Human MCF-7 breast cancer cells treated for 14 days with giredestrant versus DMSO: neutral lipids and sphingolipids

Giredestrant is an oral selective estrogen receptor degrader. Estrogen receptor-positive MCF-7 cells were exposed to 0.6 nM giredestrant or DMSO vehicle for two weeks, and triacylglycerols, diacylglycerols, ceramides and hexosylceramides were measured. Polyunsaturated fatty acids in membrane phospholipids are the substrates whose peroxidation drives ferroptosis.

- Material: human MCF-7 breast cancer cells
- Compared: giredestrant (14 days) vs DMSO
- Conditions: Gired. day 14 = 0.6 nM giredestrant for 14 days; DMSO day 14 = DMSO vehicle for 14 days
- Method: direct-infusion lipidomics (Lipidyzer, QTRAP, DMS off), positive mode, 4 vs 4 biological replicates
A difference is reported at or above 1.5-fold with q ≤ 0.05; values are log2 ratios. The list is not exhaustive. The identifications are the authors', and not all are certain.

Of 177 compounds tested, 37 were higher and 21 lower in “Gired. day 14” than in “DMSO day 14”.

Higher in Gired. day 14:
TG 20:4_34:0: +1.8, 4/4 agree, q=1e-11; TG 20:4_32:0: +1.7, 4/4 agree, q=8e-11; TG 20:4_34:1: +1.5, 4/4 agree, q=8e-11; TG 20:4_36:1: +1.3, 4/4 agree, q=8e-11; TG 16:0_38:5: +1.3, 4/4 agree, q=2e-10; TG 20:4_36:0: +1.3, 4/4 agree, q=1e-10; TG 16:0_38:4: +1.2, 4/4 agree, q=4e-10; TG 22:6_32:0: +1.2, 4/4 agree, q=5e-10; TG 22:5_32:0: +1.1, 4/4 agree, q=5e-09; TG 22:5_34:1: +1.1, 4/4 agree, q=4e-09; TG 20:4_32:1: +1.0, 4/4 agree, q=6e-09; TG 18:0_38:5: +1.0, 4/4 agree, q=1e-09; TG 18:0_38:4: +1.0, 4/4 agree, q=1e-09; TG 16:0_36:4: +1.0, 4/4 agree, q=1e-08; TG 22:6_34:1: +1.0, 4/4 agree, q=4e-09; TG 20:3_34:1: +1.0, 4/4 agree, q=3e-09; TG 16:0_40:6: +1.0, 4/4 agree, q=2e-09; TG 22:6_34:0: +1.0, 4/4 agree, q=3e-09; TG 16:0_32:0: +1.0, 4/4 agree, q=3e-09; TG 18:2_32:0: +0.9, 4/4 agree, q=6e-09; Cer 18:1;O2/24:0: +0.9, 4/4 agree, q=1e-08; TG 22:5_34:0: +0.9, 4/4 agree, q=1e-08; TG 16:0_36:3: +0.8, 4/4 agree, q=1e-08; TG 18:0_32:0: +0.8, 4/4 agree, q=3e-08; TG 18:0_36:4: +0.8, 4/4 agree, q=8e-07; TG 16:0_34:0: +0.8, 4/4 agree, q=2e-08.
TG 18:2_34:0: +0.8, 4/4 agree, q=3e-08; TG 20:4_34:2: +0.7, 4/4 agree, q=4e-07; TG 22:5_32:1: +0.7, 4/4 agree, q=3e-08; TG 18:1_38:5: +0.7, 4/4 agree, q=1e-07; TG 22:5_36:1: +0.7, 4/4 agree, q=7e-08; TG 22:6_36:1: +0.7, 4/4 agree, q=6e-07; TG 20:3_36:1: +0.6, 4/4 agree, q=3e-08; TG 18:0_36:3: +0.6, 4/4 agree, q=4e-07; TG 18:2_34:1: +0.6, 4/4 agree, q=8e-07; TG 16:0_40:7: +0.6, 4/4 agree, q=8e-08; TG 18:1_38:4: +0.6, 4/4 agree, q=2e-06.

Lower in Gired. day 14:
HexCer 18:1;O2/16:0: -1.6, 4/4 agree, q=2e-10; TG 20:1_36:2: -1.6, 4/4 agree, q=3e-10; TG 18:1_36:2: -1.5, 4/4 agree, q=1e-09; HexCer with a 24:1 acyl chain: -1.4, 4/4 agree, q=2e-09; DG 18:1_18:1: -1.3, 4/4 agree, q=1e-09; TG 18:1_38:2: -1.2, 4/4 agree, q=3e-09; TG 16:1_36:2: -1.0, 4/4 agree, q=6e-09; TG 18:1_40:2: -1.0, 4/4 agree, q=1e-07; TG 20:1_34:1: -1.0, 4/4 agree, q=3e-08; TG 20:1_32:1: -0.9, 4/4 agree, q=1e-08; TG 20:1_34:2: -0.9, 4/4 agree, q=1e-08; TG 18:1_34:2: -0.8, 4/4 agree, q=1e-07; TG 16:1_38:2: -0.8, 4/4 agree, q=4e-07; TG 20:1_36:1: -0.8, 4/4 agree, q=3e-08; TG 14:0_36:2: -0.7, 4/4 agree, q=2e-06; TG 18:1_36:1: -0.7, 4/4 agree, q=8e-07; TG 16:0_38:2: -0.7, 4/4 agree, q=3e-06; TG 18:1_28:1: -0.6, 4/4 agree, q=6e-06; TG 18:1_30:1: -0.6, 4/4 agree, q=2e-06; TG 18:1_32:1: -0.6, 4/4 agree, q=7e-06; DG 16:0_18:1: -0.6, 4/4 agree, q=8e-07.

Triacylglycerols carrying polyunsaturated chains (20:4, 22:5, 22:6) rise. Those built mainly from oleate (18:1) or gondoate (20:1), such as TG 20:1_36:2 and TG 18:1_36:2, fall, as do DG 18:1_18:1 and two hexosylceramides. Together this points to a shift from monounsaturated towards polyunsaturated acyl chains in stored lipid.